== MBD domain-containing protein (LOC123104890), Triticum aestivum ==

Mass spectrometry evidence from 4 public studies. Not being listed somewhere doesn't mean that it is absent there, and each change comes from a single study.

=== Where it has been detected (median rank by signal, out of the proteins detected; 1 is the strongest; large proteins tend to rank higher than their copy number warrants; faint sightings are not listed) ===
• leaf: no. 770 of 2100 (2 studies, 31 to 1500)
• wheat flour: no. 960 of 1900 (1 study)
• root: no. 3200 of 6100 (1 study)